Title: LOC100819151 (Isocitrate dehydrogenase) in Glycine max

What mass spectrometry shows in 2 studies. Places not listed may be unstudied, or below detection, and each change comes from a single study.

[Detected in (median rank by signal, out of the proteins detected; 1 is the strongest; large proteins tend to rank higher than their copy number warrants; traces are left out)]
- leaf: #1300 of 7200 (1 study)
- root: #2300 of 5500 (1 study)

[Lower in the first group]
- flooding (2 days) vs non-flooded, in wild type [roots including hypocotyl of 4-day-old soybean seedlings, cultivar Enrei]: 1.5-fold (n=3)